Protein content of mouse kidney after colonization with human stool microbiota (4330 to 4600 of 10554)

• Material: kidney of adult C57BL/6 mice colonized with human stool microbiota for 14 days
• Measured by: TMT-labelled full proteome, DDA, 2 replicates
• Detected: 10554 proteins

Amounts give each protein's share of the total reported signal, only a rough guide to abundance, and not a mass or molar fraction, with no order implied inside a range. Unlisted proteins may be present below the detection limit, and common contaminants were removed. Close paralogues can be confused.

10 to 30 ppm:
Gene	Description
2210010C04Rik	RIKEN cDNA 2210010C04 gene
Abcb4	Phosphatidylcholine translocator ABCB4
Abhd6	Monoacylglycerol lipase ABHD6
Abl2	Tyrosine-protein kinase ABL2
Ablim2	Actin-binding LIM protein 2
Abtb3	Ankyrin repeat- and BTB/POZ domain-containing protein 3
Adissp	Adipose-secreted signaling protein
Afap1	Actin filament-associated protein 1
Aga	N(4)-(beta-N-acetylglucosaminyl)-L-asparaginase
Ajm1	Apical junction component 1 homolog
Ak5	Adenylate kinase isoenzyme 5
Akr1b7	Aldo-keto reductase family 1 member B7
Alas1	5-aminolevulinate synthase, non-specific, mitochondrial
Aldh1a3	Retinaldehyde dehydrogenase 3
Alg9	Alpha-1,2-mannosyltransferase ALG9
Ambp	Protein AMBP
Aqp4	Aquaporin-4
Arl6ip5	PRA1 family protein 3
Atg2a	Autophagy-related protein 2 homolog A
Atg3	Ubiquitin-like-conjugating enzyme ATG3
Atg9a	Autophagy-related protein 9A
Atpaf2	ATP synthase mitochondrial F1 complex assembly factor 2
Azgp1	Zinc-alpha-2-glycoprotein
Bcas2	Pre-mRNA-splicing factor SPF27
Bin2	Bridging integrator 2
Bsdc1	BSD domain-containing protein 1
C2cd5	C2 domain-containing protein 5
C6	Complement component C6
Ca4	Carbonic anhydrase 4
Cacna1b	Voltage-dependent N-type calcium channel subunit alpha-1B
Camkk2	Calcium/calmodulin-dependent protein kinase kinase 2
Capza1	F-actin-capping protein subunit alpha-1
Cbl	E3 ubiquitin-protein ligase CBL
Ccdc177	Coiled-coil domain-containing protein 177
Cd47	Leukocyte surface antigen CD47
Cd82	CD82 antigen
Cd93	Complement component C1q receptor
Cdc16	Cell division cycle protein 16 homolog
Cdh10	Cadherin-10
Cela3b	Chymotrypsin-like elastase family member 3B
Celsr2	Cadherin EGF LAG seven-pass G-type receptor 2
Ces2g	Carboxylic ester hydrolase
Cfdp1	Craniofacial development protein 1
Chm	Rab proteins geranylgeranyltransferase component A 1
Clcnkb	Chloride channel protein ClC-Kb
Cnnm3	Metal transporter CNNM3
Cog6	Conserved oligomeric Golgi complex subunit 6
Col2a1	Collagen alpha-1(II) chain
Col4a1	Collagen alpha-1(IV) chain
Coq10b	Coenzyme Q-binding protein COQ10 homolog B, mitochondrial
Creld1	Protein disulfide isomerase Creld1
Ctc1	CST complex subunit CTC1
Ctnnal1	Alpha-catulin
Ctsl	Procathepsin L
Cyp2b10	Cytochrome P450 2B10
Dclk2	Serine/threonine-protein kinase DCLK2
Dcun1d2	DCN1-like protein 2
Ddx20	Probable ATP-dependent RNA helicase DDX20
Dhdds	Dehydrodolichyl diphosphate synthase complex subunit Dhdds
Dicer1	Endoribonuclease Dicer
Dlgap2	Disks large-associated protein 2
Dnajc9	DnaJ homolog subfamily C member 9
Dph5	Diphthine methyl ester synthase
Dpm1	Dolichol-phosphate mannosyltransferase subunit 1
Dr1	Protein Dr1
Dusp23	Dual specificity protein phosphatase 23
Dvl1	Segment polarity protein dishevelled homolog DVL-1
Ece1	Endothelin-converting enzyme 1
Ei24	Etoposide-induced protein 2.4
Eipr1	EARP and GARP complex-interacting protein 1
Elp4	Elongator complex protein 4
Emb	Embigin
Emc3	ER membrane protein complex subunit 3
Endod1	Endonuclease domain-containing 1 protein
Errfi1	ERBB receptor feedback inhibitor 1
Esrp2	Epithelial splicing regulatory protein 2
Fam114a1	Protein Noxp20
Fam81a	Protein FAM81A
Fastkd2	FAST kinase domain-containing protein 2, mitochondrial
Fbxo41	F-box only protein 41
Fcgrt	IgG receptor FcRn large subunit p51
Fer	Tyrosine-protein kinase Fer
Fip1l1	Pre-mRNA 3'-end-processing factor FIP1
Flnc	Filamin-C
Ftsj3	pre-rRNA 2'-O-ribose RNA methyltransferase FTSJ3
Fyn	Tyrosine-protein kinase Fyn
Galnt14	Polypeptide N-acetylgalactosaminyltransferase 14
Ggcx	Vitamin K-dependent gamma-carboxylase
Ghr	Growth hormone receptor
Glb1l2	Beta-galactosidase-1-like protein 2
Gorasp1	Golgi reassembly-stacking protein 1
Gpaa1	GPI-anchor transamidase component GPAA1
Gpc1	Glypican-1
Gramd2b	GRAM domain-containing protein 2B
Gtf2e1	General transcription factor IIE subunit 1
Gtf3c5	General transcription factor 3C polypeptide 5
Hcn1	Potassium/sodium hyperpolarization-activated cyclic nucleotide-gated channel 1
Hecw2	E3 ubiquitin-protein ligase HECW2
Helb	DNA helicase B
Hnf4a	Hepatocyte nuclear factor 4-alpha
Hp	Haptoglobin
Hps5	BLOC-2 complex member HPS5
Htra1	Serine protease HTRA1
Iap	IgE-binding protein
Icam2	Intercellular adhesion molecule 2
Ift74	Intraflagellar transport protein 74 homolog
Igfbp4	Insulin-like growth factor-binding protein 4
Igfbp5	Insulin-like growth factor-binding protein 5
Il16	Pro-interleukin-16
Impa2	Inositol monophosphatase 2
Ints4	Integrator complex subunit 4
Itch	E3 ubiquitin-protein ligase Itchy
Itgb5	Integrin beta-5
Itpkb	Kinase
Jpt2	Jupiter microtubule associated homolog 2
Kdm3b	Lysine-specific demethylase 3B
Kiaa0319l	Dyslexia-associated protein KIAA0319-like protein
Lamtor5	Ragulator complex protein LAMTOR5
Lin7a	Protein lin-7 homolog A
Lmod1	Leiomodin-1
Lss	Lanosterol synthase
Man1b1	Endoplasmic reticulum mannosyl-oligosaccharide 1,2-alpha-mannosidase
Map3k2	Mitogen-activated protein kinase kinase kinase 2
Mapk8ip3	C-Jun-amino-terminal kinase-interacting protein 3
Mark1	Serine/threonine-protein kinase MARK1
Masp1	Mannan-binding lectin serine protease 1
Mbl2	Mannose-binding protein C
Mblac2	Acyl-coenzyme A thioesterase MBLAC2
Mcf2l	Guanine nucleotide exchange factor DBS
Mdp1	Magnesium-dependent phosphatase 1
Mob2	MOB kinase activator 2
Mrc1	Macrophage mannose receptor 1
Mrpl33	Large ribosomal subunit protein bL33m
Mrpl48	Large ribosomal subunit protein mL48
Mrpl49	Large ribosomal subunit protein mL49
Mrps24	Small ribosomal subunit protein uS3m
Msi2	RNA-binding protein Musashi homolog 2
Mtmr3	Phosphatidylinositol-3,5-bisphosphate 3-phosphatase MTMR3
Mvk	Mevalonate kinase
Myl6b	Myosin light chain 6B
Myo15a	Unconventional myosin-XV
Nacc2	Nucleus accumbens-associated protein 2
Ncbp2	Nuclear cap-binding protein subunit 2
Ndufaf6	NADH dehydrogenase (ubiquinone) complex I, assembly factor 6
Nectin1	Nectin-1
Nmt2	Glycylpeptide N-tetradecanoyltransferase 2
Noa1	Nitric oxide-associated protein 1
Nox4	NADPH oxidase 4
Nrip2	Nuclear receptor-interacting protein 2
P03987	Ig gamma-3 chain C region
Pacs2	Phosphofurin acidic cluster sorting protein 2
Pak1ip1	p21-activated protein kinase-interacting protein 1
Parn	Poly(A)-specific ribonuclease PARN
Parp9	Protein mono-ADP-ribosyltransferase PARP9
Pcdh10	Protocadherin 10
Pdcl3	Phosducin-like protein 3
Pde12	2',5'-phosphodiesterase 12
Pdgfrb	Platelet-derived growth factor receptor beta
Pdp1	[Pyruvate dehydrogenase [acetyl-transferring]]-phosphatase 1, mitochondrial
Pdpk1	3-phosphoinositide-dependent protein kinase 1
Pelo	Protein pelota homolog
Pf4	Platelet factor 4
Pfkfb2	6-phosphofructo-2-kinase/fructose-2,6-bisphosphatase 2
Pgghg	Protein-glucosylgalactosylhydroxylysine glucosidase
Phax	Phosphorylated adapter RNA export protein
Pi4kb	Phosphatidylinositol 4-kinase beta
Pitpnc1	Cytoplasmic phosphatidylinositol transfer protein 1
Plod1	Procollagen-lysine,2-oxoglutarate 5-dioxygenase 1
Poglut3	Protein O-glucosyltransferase 3
Pogz	Pogo transposable element with ZNF domain
Pold1	DNA polymerase delta catalytic subunit
Polr3b	DNA-directed RNA polymerase III subunit RPC2
Prdx4	Peroxiredoxin-4
Prkcz	Protein kinase C zeta type
Prorsd1	Prolyl-tRNA synthetase associated domain-containing protein 1
Prpf38b	Pre-mRNA-splicing factor 38B
Prxl2b	Prostamide/prostaglandin F synthase
Psme3ip1	PSME3-interacting protein
Psmg1	Proteasome assembly chaperone 1
Ptcd2	Pentatricopeptide repeat-containing protein 2, mitochondrial
Ptgis	Prostacyclin synthase
Ptprg	Receptor-type tyrosine-protein phosphatase gamma
Pus10	tRNA pseudouridine synthase Pus10
Pus7	Pseudouridylate synthase 7 homolog
Pycard	Apoptosis-associated speck-like protein containing a CARD
Q3TQI7	Splicing factor C9orf78 homolog
Q8C3W1	Uncharacterized protein C1orf198 homolog
Rab11fip1	Rab11 family-interacting protein 1
Rab33b	Ras-related protein Rab-33B
Rab39b	Ras-related protein Rab-39B
Rab4b	Ras-related protein Rab-4B
Rap1gap2	Rap1 GTPase-activating protein 2
Rbks	Ribokinase
Rbm8a	RNA-binding protein 8A
Reep3	Receptor expression-enhancing protein 3
Reps2	RalBP1-associated Eps domain-containing protein 2
Rilpl1	RILP-like protein 1
Rpia	Ribose-5-phosphate isomerase
Rpl36	Large ribosomal subunit protein eL36
Rprd2	Regulation of nuclear pre-mRNA domain-containing protein 2
Rps6ka4	Ribosomal protein S6 kinase alpha-4
Rrs1	Ribosome biogenesis regulatory protein homolog
Saraf	Store-operated calcium entry-associated regulatory factor
Sbno1	Protein strawberry notch homolog 1
Scaper	S phase cyclin A-associated protein in the ER
Sco2	Protein SCO2 homolog, mitochondrial
Sdf4	45 kDa calcium-binding protein
Sdhaf1	Succinate dehydrogenase assembly factor 1, mitochondrial
Sema4g	Semaphorin-4G
Serpinb6b	NK13
Serpinb8	Serpin B8
Sf3a2	Splicing factor 3A subunit 2
Sfswap	Splicing factor, suppressor of white-apricot homolog
Sh3bp1	SH3 domain-binding protein 1
Shoc2	Leucine-rich repeat protein SHOC-2
Slain2	SLAIN motif-containing protein 2
Slc1a1	Excitatory amino acid transporter 3
Slc25a46	Mitochondrial outer membrane protein SLC25A46
Slc6a13	Sodium- and chloride-dependent GABA transporter 2
Slc6a20b	Sodium- and chloride-dependent transporter XTRP3B
Slco2b1	Solute carrier organic anion transporter family member 2B1
Smad4	Mothers against decapentaplegic homolog 4
Smcr8	Guanine nucleotide exchange protein SMCR8
Smndc1	Survival of motor neuron-related-splicing factor 30
Snapin	SNARE-associated protein Snapin
Spats2l	SPATS2-like protein
Spg11	Spatacsin
Sphkap	A-kinase anchor protein SPHKAP
Srm	Spermidine synthase
Stard5	StAR-related lipid transfer protein 5
Ston1	Stonin-1
Ston2	Stonin-2
Stx17	Syntaxin-17
Stx18	Syntaxin-18
Surf6	Surfeit locus protein 6
Tacstd2	Tumor-associated calcium signal transducer 2
Tbc1d24	TBC1 domain family member 24
Tbcc	Tubulin-specific chaperone C
Tcea3	Transcription elongation factor A protein 3
Tcirg1	V-type proton ATPase subunit a
Tenm2	Teneurin-2
Tfb1m	Dimethyladenosine transferase 1, mitochondrial
Tgfb1i1	Transforming growth factor beta-1-induced transcript 1 protein
Thtpa	Thiamine-triphosphatase
Tjp3	Tight junction protein ZO-3
Tor1aip2	Torsin-1A-interacting protein 2
Trmt1l	tRNA (guanine(27)-N(2))-dimethyltransferase
Tspan8	Tetraspanin-8
Ttc39b	Tetratricopeptide repeat protein 39B
Tuba8	Tubulin alpha-8 chain
Tubg1	Tubulin gamma-1 chain
Txlng	Gamma-taxilin
Ubac1	Ubiquitin-associated domain-containing protein 1
Ube2r2	Ubiquitin-conjugating enzyme E2 R2
Ubl4a	Ubiquitin-like protein 4A
Ubxn8	UBX domain-containing protein 8
Uhrf1bp1	UHRF1 (ICBP90)-binding protein 1
Upp1	Uridine phosphorylase 1
Uqcc2	Ubiquinol-cytochrome c reductase complex assembly factor 2
Uqcc3	Ubiquinol-cytochrome-c reductase complex assembly factor 3
Usp31	Ubiquitin-specific peptidase 31
Usp34	Ubiquitin carboxyl-terminal hydrolase 34
Usp46	Ubiquitin carboxyl-terminal hydrolase 46
Vav2	Guanine nucleotide exchange factor VAV2
Vipas39	Spermatogenesis-defective protein 39 homolog
Vps25	Vacuolar protein-sorting-associated protein 25
Vps41	Vacuolar protein sorting-associated protein 41 homolog
Vwf	von Willebrand factor
Wipi1	WD repeat domain phosphoinositide-interacting protein 1
Wwc2	Protein WWC2
Znf318	Zinc finger protein 318